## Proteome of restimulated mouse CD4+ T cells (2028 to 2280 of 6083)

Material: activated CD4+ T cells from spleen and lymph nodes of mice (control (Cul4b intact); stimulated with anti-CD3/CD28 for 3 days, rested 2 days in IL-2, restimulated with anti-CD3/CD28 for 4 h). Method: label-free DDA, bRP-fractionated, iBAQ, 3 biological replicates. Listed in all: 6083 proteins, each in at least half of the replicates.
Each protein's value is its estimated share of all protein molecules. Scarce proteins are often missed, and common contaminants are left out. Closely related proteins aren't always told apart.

2028. Znrd2 – Protein ZNRD2 [P56873] — 44 ppm
2029. Eif2b1 – Translation initiation factor eIF2B subunit alpha [Q99LC8] — 44 ppm
2030. Gins4 – DNA replication complex GINS protein SLD5 [Q99LZ3] — 43 ppm
2031. Lamtor2 – Ragulator complex protein LAMTOR2 [Q9JHS3] — 43 ppm
2032. Stk17b – Serine/threonine-protein kinase 17B [Q8BG48] — 43 ppm
2033. Cd6 – T-cell differentiation antigen CD6 [Q61003] — 43 ppm
2034. Zbtb7b – Zinc finger and BTB domain-containing protein 7B [Q64321] — 43 ppm
2035. Ppwd1 – Peptidylprolyl isomerase domain and WD repeat-containing protein 1 [Q8CEC6] — 43 ppm
2036. Incenp – Inner centromere protein [Q9WU62] — 43 ppm
2037. Trappc3 – Trafficking protein particle complex subunit 3 [O55013] — 43 ppm
2038. Idh1 – Isocitrate dehydrogenase [NADP] cytoplasmic [O88844] — 43 ppm
2039. Ppm1f – Protein phosphatase 1F [Q8CGA0] — 43 ppm
2040. Pola1 – DNA polymerase alpha catalytic subunit [P33609] — 43 ppm
2041. Wdr3 – WD repeat-containing protein 3 [Q8BHB4] — 43 ppm
2042. Rnf40 – E3 ubiquitin-protein ligase BRE1B [Q3U319] — 43 ppm
2043. Fam162a – Protein FAM162A [Q9D6U8] — 43 ppm
2044. Mlec – Malectin [Q6ZQI3] — 43 ppm
2045. Unc119b – Protein unc-119 homolog B [Q8C4B4] — 43 ppm
2046. Lancl1 – Glutathione S-transferase LANCL1 [O89112] — 43 ppm
2047. Rps6ka3 – Ribosomal protein S6 kinase alpha-3 [P18654] — 43 ppm
2048. Gmds – GDP-mannose 4,6 dehydratase [Q8K0C9] — 43 ppm
2049. Trmt61a – tRNA (adenine(58)-N(1))-methyltransferase catalytic subunit TRMT61A [Q80XC2] — 43 ppm
2050. Ezh2 – Histone-lysine N-methyltransferase EZH2 [Q61188] — 43 ppm
2051. Eipr1 – EARP and GARP complex-interacting protein 1 [Q8K0G5] — 43 ppm
2052. Prmt5 – Protein arginine N-methyltransferase 5 [Q8CIG8] — 43 ppm
2053. Rpp30 – Ribonuclease P protein subunit p30 [O88796] — 43 ppm
2054. Sin3a – Paired amphipathic helix protein Sin3a [Q60520] — 43 ppm
2055. Pmpca – Mitochondrial-processing peptidase subunit alpha [Q9DC61] — 43 ppm
2056. Stag2 – Cohesin subunit SA-2 [O35638] — 42 ppm
2057. Cpsf7 – Cleavage and polyadenylation specificity factor subunit 7 [Q8BTV2] — 42 ppm
2058. Rbm12 – RNA-binding protein 12 [Q8R4X3] — 42 ppm
2059. Pole4 – DNA polymerase epsilon subunit 4 [Q9CQ36] — 42 ppm
2060. Czib – CXXC motif containing zinc binding protein [Q8BHG2] — 42 ppm
2061. Aatf – Protein AATF [Q9JKX4] — 42 ppm
2062. Gmppa – Mannose-1-phosphate guanylyltransferase regulatory subunit alpha [Q922H4] — 42 ppm
2063. Mrpl24 – Large ribosomal subunit protein uL24m [Q9CQ06] — 42 ppm
2064. Myef2 – Myelin expression factor 2 [Q8C854] — 42 ppm
2065. Gon7 – EKC/KEOPS complex subunit GON7 [P0C8B4] — 42 ppm
2066. Tbl3 – Transducin beta-like protein 3 [Q8C4J7] — 42 ppm
2067. Xaf1 – XIAP-associated factor 1 [Q5NBU8] — 42 ppm
2068. Strn – Striatin [O55106] — 42 ppm
2069. Apip – Methylthioribulose-1-phosphate dehydratase [Q9WVQ5] — 42 ppm
2070. Ttc1 – Tetratricopeptide repeat protein 1 [Q91Z38] — 42 ppm
2071. Mrps16 – Small ribosomal subunit protein bS16m [Q9CPX7] — 42 ppm
2072. Abitram – Protein Abitram [Q80ZQ9] — 42 ppm
2073. Dap3 – Small ribosomal subunit protein mS29 [Q9ER88] — 42 ppm
2074. Ubr7 – Putative E3 ubiquitin-protein ligase UBR7 [Q8BU04] — 42 ppm
2075. Cisd3 – CDGSH iron-sulfur domain-containing protein 3, mitochondrial [B1AR13] — 42 ppm
2076. Rab35 – Ras-related protein Rab-35 [Q6PHN9] — 42 ppm
2077. Mrpl50 – Large ribosomal subunit protein mL50 [Q8VDT9] — 42 ppm
2078. Pik3r1 – Phosphatidylinositol 3-kinase regulatory subunit alpha [P26450] — 42 ppm
2079. Zwint – Outer kinetochore KNL1 complex subunit ZWINT [Q9CQU5] — 42 ppm
2080. Cep55 – Centrosomal protein of 55 kDa [Q8BT07] — 42 ppm
2081. Drg2 – Developmentally-regulated GTP-binding protein 2 [Q9QXB9] — 42 ppm
2082. Adissp – Adipose-secreted signaling protein [Q9D1K7] — 42 ppm
2083. Arfgap2 – ADP-ribosylation factor GTPase-activating protein 2 [Q99K28] — 42 ppm
2084. Ndrg2 – Protein NDRG2 [Q9QYG0] — 41 ppm
2085. Pmpcb – Mitochondrial-processing peptidase subunit beta [Q9CXT8] — 41 ppm
2086. Rrp1b – Ribosomal RNA processing protein 1 homolog B [Q91YK2] — 41 ppm
2087. Supt6h – Transcription elongation factor SPT6 [Q62383] — 41 ppm
2088. Nup214 – Nuclear pore complex protein Nup214 [Q80U93] — 41 ppm
2089. Rdh11 – Retinol dehydrogenase 11 [Q9QYF1] — 41 ppm
2090. Pola2 – DNA polymerase alpha subunit B [P33611] — 41 ppm
2091. Pip4k2b – Phosphatidylinositol 5-phosphate 4-kinase type-2 beta [Q80XI4] — 41 ppm
2092. Nvl – Nuclear valosin-containing protein-like [Q9DBY8] — 41 ppm
2093. Pus1 – Pseudouridylate synthase 1 homolog [Q9WU56] — 41 ppm
2094. Pelp1 – Proline-, glutamic acid- and leucine-rich protein 1 [Q9DBD5] — 41 ppm
2095. Cdc73 – Parafibromin [Q8JZM7] — 41 ppm
2096. Mtdh – Protein LYRIC [Q80WJ7] — 41 ppm
2097. Nat10 – RNA cytidine acetyltransferase [Q8K224] — 41 ppm
2098. Appl1 – DCC-interacting protein 13-alpha [Q8K3H0] — 41 ppm
2099. Hint2 – Adenosine 5'-monophosphoramidase HINT2 [Q9D0S9] — 41 ppm
2100. Prkcb – Protein kinase C beta type [P68404] — 41 ppm
2101. Prrc1 – Protein PRRC1 [Q3UPH1] — 41 ppm
2102. Thoc3 – THO complex subunit 3 [Q8VE80] — 41 ppm
2103. Dtx3l – E3 ubiquitin-protein ligase DTX3L [Q3UIR3] — 41 ppm
2104. Tgfb1 – Transforming growth factor beta-1 proprotein [P04202] — 41 ppm
2105. Arpc1a – Actin-related protein 2/3 complex subunit 1A [Q9R0Q6] — 41 ppm
2106. S100a4 – Protein S100-A4 [P07091] — 41 ppm
2107. Usp3 – Ubiquitin carboxyl-terminal hydrolase 3 [Q91W36] — 41 ppm
2108. Arrb1 – Beta-arrestin-1 [Q8BWG8] — 41 ppm
2109. Kdm1a – Lysine-specific histone demethylase 1A [Q6ZQ88] — 40 ppm
2110. Mrps26 – Small ribosomal subunit protein mS26 [Q80ZS3] — 40 ppm
2111. Mrpl46 – Large ribosomal subunit protein mL46 [Q9EQI8] — 40 ppm
2112. Ppp4c – Serine/threonine-protein phosphatase 4 catalytic subunit [P97470] — 40 ppm
2113. Hsbp1 – Heat shock factor-binding protein 1 [Q9CQZ1] — 40 ppm
2114. Ssr3 – Translocon-associated protein subunit gamma [Q9DCF9] — 40 ppm
2115. Fdxr – NADPH:adrenodoxin oxidoreductase, mitochondrial [Q61578] — 40 ppm
2116. Nudcd3 – NudC domain-containing protein 3 [Q8R1N4] — 40 ppm
2117. Arhgef2 – Rho guanine nucleotide exchange factor 2 [Q60875] — 40 ppm
2118. Paox – Peroxisomal N(1)-acetyl-spermine/spermidine oxidase [Q8C0L6] — 40 ppm
2119. Cc2d1b – Coiled-coil and C2 domain-containing protein 1B [Q8BRN9] — 40 ppm
2120. Smap1 – Stromal membrane-associated protein 1 [Q91VZ6] — 40 ppm
2121. Ddx56 – Probable ATP-dependent RNA helicase DDX56 [Q9D0R4] — 40 ppm
2122. Wbp2 – WW domain-binding protein 2 [P97765] — 40 ppm
2123. Dcaf7 – DDB1- and CUL4-associated factor 7 [P61963] — 40 ppm
2124. Ppp2r1b – Serine/threonine-protein phosphatase 2A 65 kDa regulatory subunit A beta isoform [Q7TNP2] — 40 ppm
2125. Trmt2a – tRNA (uracil-5-)-methyltransferase homolog A [Q8BNV1] — 40 ppm
2126. Bysl – Bystin [O54825] — 40 ppm
2127. Ccdc47 – PAT complex subunit CCDC47 [Q9D024] — 40 ppm
2128. Irf8 – Interferon regulatory factor 8 [P23611] — 40 ppm
2129. Smad3 – Mothers against decapentaplegic homolog 3 [Q8BUN5] — 40 ppm
2130. Napg – Gamma-soluble NSF attachment protein [Q9CWZ7] — 40 ppm
2131. Babam1 – BRISC and BRCA1-A complex member 1 [Q3UI43] — 40 ppm
2132. Rsrc2 – Arginine/serine-rich coiled-coil protein 2 [A2RTL5] — 40 ppm
2133. Mtch2 – Mitochondrial carrier homolog 2 [Q791V5] — 40 ppm
2134. Mapre2 – Microtubule-associated protein RP/EB family member 2 [Q8R001] — 40 ppm
2135. Bcl10 – B-cell lymphoma/leukemia 10 [Q9Z0H7] — 40 ppm
2136. Atp6v1f – V-type proton ATPase subunit F [Q9D1K2] — 40 ppm
2137. Ube2b – Ubiquitin-conjugating enzyme E2 B [P63147] — 40 ppm
2138. Cbl – E3 ubiquitin-protein ligase CBL [P22682] — 40 ppm
2139. Naxd – ATP-dependent (S)-NAD(P)H-hydrate dehydratase [Q9CZ42] — 40 ppm
2140. Ap3s1 – AP-3 complex subunit sigma-1 [Q9DCR2] — 40 ppm
2141. Lrch4 – Leucine-rich repeat and calponin homology domain-containing protein 4 [Q921G6] — 40 ppm
2142. Arih1 – E3 ubiquitin-protein ligase ARIH1 [Q9Z1K5] — 40 ppm
2143. Ccdc86 – Coiled-coil domain-containing protein 86 [Q9JJ89] — 40 ppm
2144. Snap23 – Synaptosomal-associated protein 23 [O09044] — 40 ppm
2145. Nelfe – Negative elongation factor E [P19426] — 40 ppm
2146. Ctla2a – Protein CTLA-2-alpha [P12399] — 40 ppm
2147. Hexa – Beta-hexosaminidase subunit alpha [P29416] — 40 ppm
2148. Isyna1 – Inositol-3-phosphate synthase 1 [Q9JHU9] — 40 ppm
2149. Mrpl40 – Large ribosomal subunit protein mL40 [Q9Z2Q5] — 39 ppm
2150. Naca – Nascent polypeptide-associated complex subunit alpha, muscle-specific form [P70670] — 39 ppm
2151. Timm50 – Mitochondrial import inner membrane translocase subunit TIM50 [Q9D880] — 39 ppm
2152. Lrrc40 – Leucine-rich repeat-containing protein 40 [Q9CRC8] — 39 ppm
2153. Dctn6 – Dynactin subunit 6 [Q9WUB4] — 39 ppm
2154. Cdc40 – Pre-mRNA-processing factor 17 [Q9DC48] — 39 ppm
2155. Selenbp1/Selenbp2 – Methanethiol oxidase [P17563] — 39 ppm
2156. Ddx3y – ATP-dependent RNA helicase DDX3Y [Q62095] — 39 ppm
2157. Thoc6 – THO complex subunit 6 homolog [Q5U4D9] — 39 ppm
2158. Comt – Catechol O-methyltransferase [O88587] — 39 ppm
2159. Nrdc – Nardilysin [Q8BHG1] — 39 ppm
2160. Papss1 – Bifunctional 3'-phosphoadenosine 5'-phosphosulfate synthase 1 [Q60967] — 39 ppm
2161. Unc13d – Protein unc-13 homolog D [B2RUP2] — 39 ppm
2162. Lnpk – Endoplasmic reticulum junction formation protein lunapark [Q7TQ95] — 39 ppm
2163. Dctpp1 – dCTP pyrophosphatase 1 [Q9QY93] — 39 ppm
2164. Iars2 – Isoleucine--tRNA ligase, mitochondrial [Q8BIJ6] — 39 ppm
2165. Rex1bd – Required for excision 1-B domain-containing protein [Q9CYZ6] — 39 ppm
2166. Ly6c2 – Lymphocyte antigen 6C2 [P0CW03] — 39 ppm
2167. Coasy – Bifunctional coenzyme A synthase [Q9DBL7] — 39 ppm
2168. Foxk1 – Forkhead box protein K1 [P42128] — 39 ppm
2169. Ap2a2 – AP-2 complex subunit alpha-2 [P17427] — 39 ppm
2170. Gimap8 – GTPase IMAP family member 8 [Q75N62] — 38 ppm
2171. Cd82 – CD82 antigen [P40237] — 38 ppm
2172. Nol6 – Nucleolar protein 6 [Q8R5K4] — 38 ppm
2173. Pex11b – Peroxisomal membrane protein 11B [Q9Z210] — 38 ppm
2174. Atp6v1d – V-type proton ATPase subunit D [P57746] — 38 ppm
2175. Parp14 – Protein mono-ADP-ribosyltransferase PARP14 [Q2EMV9] — 38 ppm
2176. Rasa3 – Ras GTPase-activating protein 3 [Q60790] — 38 ppm
2177. Ubap2 – Ubiquitin-associated protein 2 [Q91VX2] — 38 ppm
2178. Ap1g1 – AP-1 complex subunit gamma-1 [P22892] — 38 ppm
2179. Ndufb11 – NADH dehydrogenase [ubiquinone] 1 beta subcomplex subunit 11, mitochondrial [O09111] — 38 ppm
2180. Mrpl23 – Large ribosomal subunit protein uL23m [O35972] — 38 ppm
2181. Afg2a – ATPase family gene 2 protein homolog A [Q3UMC0] — 38 ppm
2182. Ankfy1 – Rabankyrin-5 [Q810B6] — 38 ppm
2183. Mrps28 – Small ribosomal subunit protein bS1m [Q9CY16] — 38 ppm
2184. Dnttip2 – Deoxynucleotidyltransferase terminal-interacting protein 2 [Q8R2M2] — 38 ppm
2185. Osgep – tRNA N6-adenosine threonylcarbamoyltransferase [Q8BWU5] — 38 ppm
2186. Atf3 – Cyclic AMP-dependent transcription factor ATF-3 [Q60765] — 38 ppm
2187. Dcun1d1 – DCN1-like protein 1 [Q9QZ73] — 38 ppm
2188. Rida – 2-iminobutanoate/2-iminopropanoate deaminase [P52760] — 38 ppm
2189. Pmvk – Phosphomevalonate kinase [Q9D1G2] — 37 ppm
2190. Gimap3 – GTPase IMAP family member 3 [Q99MI6] — 37 ppm
2191. Pum2 – Pumilio homolog 2 [Q80U58] — 37 ppm
2192. Lyrm4 – LYR motif-containing protein 4 [Q8K215] — 37 ppm
2193. Prorsd1 – Prolyl-tRNA synthetase associated domain-containing protein 1 [Q9D820] — 37 ppm
2194. Szrd1 – SUZ RNA-binding domain-containing [Q6NXN1] — 37 ppm
2195. Gabarap – Gamma-aminobutyric acid receptor-associated protein [Q9DCD6] — 37 ppm
2196. Wdhd1 – WD repeat and HMG-box DNA-binding protein 1 [P59328] — 37 ppm
2197. Ptpn11 – Tyrosine-protein phosphatase non-receptor type 11 [P35235] — 37 ppm
2198. Rrs1 – Ribosome biogenesis regulatory protein homolog [Q9CYH6] — 37 ppm
2199. Acp5 – Tartrate-resistant acid phosphatase type 5 [Q05117] — 37 ppm
2200. Qki – KH domain-containing RNA-binding protein QKI [Q9QYS9] — 37 ppm
2201. Commd1 – COMM domain-containing protein 1 [Q8K4M5] — 37 ppm
2202. Grk6 – G protein-coupled receptor kinase 6 [O70293] — 37 ppm
2203. Cmtr1 – Cap-specific mRNA (nucleoside-2'-O-)-methyltransferase 1 [Q9DBC3] — 37 ppm
2204. Prpf38b – Pre-mRNA-splicing factor 38B [Q80SY5] — 37 ppm
2205. Epb41l2 – Band 4.1-like protein 2 [O70318] — 37 ppm
2206. Copg2 – Coatomer subunit gamma-2 [Q9QXK3] — 37 ppm
2207. Kif15 – Kinesin-like protein KIF15 [Q6P9L6] — 37 ppm
2208. Atp6v1h – V-type proton ATPase subunit H [Q8BVE3] — 37 ppm
2209. Sympk – Symplekin [Q80X82] — 37 ppm
2210. Runx3 – Runt-related transcription factor 3 [Q64131] — 37 ppm
2211. Mettl1 – tRNA (guanine-N(7)-)-methyltransferase [Q9Z120] — 37 ppm
2212. Ftsj3 – pre-rRNA 2'-O-ribose RNA methyltransferase FTSJ3 [Q9DBE9] — 37 ppm
2213. Alkbh3 – Alpha-ketoglutarate-dependent dioxygenase alkB homolog 3 [Q8K1E6] — 37 ppm
2214. Rngtt – mRNA-capping enzyme [O55236] — 37 ppm
2215. Stat5b – Signal transducer and activator of transcription 5B [P42232] — 37 ppm
2216. D8Ertd738e – Leydig cell tumor 10 kDa protein homolog [Q8R1F0] — 37 ppm
2217. Gdi1 – Rab GDP dissociation inhibitor alpha [P50396] — 37 ppm
2218. Q9D7E4 – UPF0449 protein C19orf25 homolog — 37 ppm
2219. Slc25a24 – Mitochondrial adenyl nucleotide antiporter SLC25A24 [Q8BMD8] — 37 ppm
2220. Rbm26 – RNA-binding protein 26 [Q6NZN0] — 37 ppm
2221. Mrpl16 – Large ribosomal subunit protein uL16m [Q99N93] — 37 ppm
2222. Emc2 – ER membrane protein complex subunit 2 [Q9CRD2] — 37 ppm
2223. Nab2 – NGFI-A-binding protein 2 [Q61127] — 37 ppm
2224. Ptp4a2 – Protein tyrosine phosphatase type IVA 2 [O70274] — 37 ppm
2225. Anxa4 – Annexin A4 [P97429] — 37 ppm
2226. Eif2b5 – Translation initiation factor eIF2B subunit epsilon [Q8CHW4] — 37 ppm
2227. Acot8 – Acyl-coenzyme A thioesterase 8 [P58137] — 37 ppm
2228. Rpl7l1 – Large ribosomal subunit protein uL30-like 1 [Q9D8M4] — 36 ppm
2229. Vrk3 – Serine/threonine-protein kinase VRK3 [Q8K3G5] — 36 ppm
2230. Pbk – Lymphokine-activated killer T-cell-originated protein kinase [Q9JJ78] — 36 ppm
2231. Ptrh2 – Peptidyl-tRNA hydrolase 2, mitochondrial [Q8R2Y8] — 36 ppm
2232. Cwf19l1 – CWF19-like protein 1 [Q8CI33] — 36 ppm
2233. Ubl7 – Ubiquitin-like protein 7 [Q91W67] — 36 ppm
2234. Uba5 – Ubiquitin-like modifier-activating enzyme 5 [Q8VE47] — 36 ppm
2235. Ndufv3 – NADH dehydrogenase [ubiquinone] flavoprotein 3, mitochondrial [Q8BK30] — 36 ppm
2236. Plcg1 – 1-phosphatidylinositol 4,5-bisphosphate phosphodiesterase gamma-1 [Q62077] — 36 ppm
2237. Rbm42 – RNA-binding protein 42 [Q91V81] — 36 ppm
2238. Arl2 – ADP-ribosylation factor-like protein 2 [Q9D0J4] — 36 ppm
2239. Mrpl17 – Large ribosomal subunit protein bL17m [Q9D8P4] — 36 ppm
2240. Usp15 – Ubiquitin carboxyl-terminal hydrolase 15 [Q8R5H1] — 36 ppm
2241. Tm9sf3 – Transmembrane 9 superfamily member 3 [Q9ET30] — 36 ppm
2242. Ptgr2 – Prostaglandin reductase 2 [Q8VDQ1] — 36 ppm
2243. Tuba1c – Tubulin alpha-1C chain [P68373] — 36 ppm
2244. Arid1a – AT-rich interactive domain-containing protein 1A [A2BH40] — 36 ppm
2245. Ssna1 – Microtubule nucleation factor SSNA1 [Q9JJ94] — 36 ppm
2246. Rasgrp2 – RAS guanyl-releasing protein 2 [Q9QUG9] — 36 ppm
2247. Dcaf13 – DDB1- and CUL4-associated factor 13 [Q6PAC3] — 36 ppm
2248. Ppp2r5a – Serine/threonine-protein phosphatase 2A 56 kDa regulatory subunit alpha isoform [Q6PD03] — 36 ppm
2249. Polr1h – DNA-directed RNA polymerase I subunit RPA12 [Q791N7] — 36 ppm
2250. Mrpl14 – Large ribosomal subunit protein uL14m [Q9D1I6] — 36 ppm
2251. Usp4 – Ubiquitin carboxyl-terminal hydrolase 4 [P35123] — 36 ppm
2252. Prkcq – Protein kinase C theta type [Q02111] — 36 ppm
2253. Mphosph10 – U3 small nucleolar ribonucleoprotein protein MPP10 [Q810V0] — 36 ppm
2254. Ube2d2 – Ubiquitin-conjugating enzyme E2 D2 [P62838] — 36 ppm
2255. Wbp4 – WW domain-binding protein 4 [Q61048] — 36 ppm
2256. Thoc5 – THO complex subunit 5 homolog [Q8BKT7] — 36 ppm
2257. Iqgap2 – Ras GTPase-activating-like protein IQGAP2 [Q3UQ44] — 36 ppm
2258. Fam32a – Protein FAM32A [Q9CR80] — 36 ppm
2259. Crnkl1 – Crooked neck-like protein 1 [P63154] — 35 ppm
2260. Gfpt1 – Glutamine--fructose-6-phosphate aminotransferase [isomerizing] 1 [P47856] — 35 ppm
2261. Eif1ad – Probable RNA-binding protein EIF1AD [Q3THJ3] — 35 ppm
2262. Taco1 – Translational activator of cytochrome c oxidase 1 [Q8K0Z7] — 35 ppm
2263. Chchd1 – Small ribosomal subunit protein mS37 [Q9CQA6] — 35 ppm
2264. Hells – Lymphocyte-specific helicase [Q60848] — 35 ppm
2265. Gatad2a – Transcriptional repressor p66 alpha [Q8CHY6] — 35 ppm
2266. Parn – Poly(A)-specific ribonuclease PARN [Q8VDG3] — 35 ppm
2267. Il2 – Interleukin-2 [P04351] — 35 ppm
2268. Cops7b – COP9 signalosome complex subunit 7b [Q8BV13] — 35 ppm
2269. Chmp1b1 – Charged multivesicular body protein 1B1 [Q99LU0] — 35 ppm
2270. Slx9 – Ribosome biogenesis protein SLX9 homolog [P58468] — 35 ppm
2271. Samsn1 – SAM domain-containing protein SAMSN-1 [P57725] — 35 ppm
2272. Rer1 – Protein RER1 [Q9CQU3] — 35 ppm
2273. Akr1c18 – Aldo-keto reductase family 1 member C18 [Q8K023] — 35 ppm
2274. Zfp82/Zfp14 – Zinc finger protein 82 [Q6P9Y7] — 35 ppm
2275. Tacc3 – Transforming acidic coiled-coil-containing protein 3 [Q9JJ11] — 35 ppm
2276. Ppil2 – RING-type E3 ubiquitin-protein ligase PPIL2 [Q9D787] — 35 ppm
2277. Prkaa1 – 5'-AMP-activated protein kinase catalytic subunit alpha-1 [Q5EG47] — 35 ppm
2278. Armc1 – Armadillo repeat-containing protein 1 [Q9D7A8] — 35 ppm
2279. Ovca2 – Esterase OVCA2 [Q9D7E3] — 35 ppm
2280. Creld2 – Protein disulfide isomerase Creld2 [Q9CYA0] — 35 ppm